# Danio rerio Cellular retinoic acid binding protein type II (crabp2a)

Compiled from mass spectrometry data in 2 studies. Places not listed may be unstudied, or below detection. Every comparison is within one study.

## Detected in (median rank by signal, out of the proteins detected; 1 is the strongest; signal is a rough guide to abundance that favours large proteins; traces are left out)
larval trunk [no. 2200 of 5700 (1 study)]
PAC2 cells [no. 3600 of 6400 (1 study)]

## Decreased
zebrafish PAC2 embryonic cell line cultured cells; day 14 (stationary phase) vs day 8 (exponential phase): 3.2x (n=4)
zebrafish PAC2 embryonic cell line cultured cells; day 28 (late stationary phase) vs day 4 (early exponential phase): 7.1x (n=3)
zebrafish PAC2 embryonic cell line cultured cells; day 18 (early stationary phase) vs day 7 (mid-exponential phase): 3.6x (n=3)